## Peroxiredoxin-5 (prdx5) in Danio rerio

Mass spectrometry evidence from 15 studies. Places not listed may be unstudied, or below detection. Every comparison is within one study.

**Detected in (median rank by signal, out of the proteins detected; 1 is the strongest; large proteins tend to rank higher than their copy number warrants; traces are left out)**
- sperm	#140 of 4700 (1 study)
- PAC2 cells	#180 of 6400 (1 study)
- ventricle	#260 of 5000 (1 study)
- atrium	#300 of 5300 (1 study)
- testis	#180 of 1100 (1 study)
- eye	#230 of 1700 (2 studies, 180 to 280)
- tectum and habenula	#200 of 720 (1 study)
- heart	#270 of 1200 (1 study)
- medulla oblongata	#260 of 580 (1 study)
- larva	#820 of 6000 (1 study)
- liver	#580 of 3000 (2 studies, 390 to 770)
- heart ventricle	#230 of 440 (1 study)
- telencephalon	#320 of 700 (1 study)
- larval trunk	#1100 of 5700 (1 study)
- endothelial cells	#910 of 2000 (1 study)
- embryo	#2400 of 3800 (1 study)

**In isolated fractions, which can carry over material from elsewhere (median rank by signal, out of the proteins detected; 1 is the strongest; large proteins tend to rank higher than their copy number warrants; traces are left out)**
- lens, cortex	#150 of 1600 (1 study)
- retina photoreceptors, outer segments	#180 of 1000 (1 study)
- lens, nucleus	#240 of 1500 (1 study)

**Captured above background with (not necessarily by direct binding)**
- BONCAT (DBCO-agarose click) pull-downs from whole zebrafish larvae | AHA-labeled (4 mM, 48 h) vs unlabeled control | 6.3× (n=3)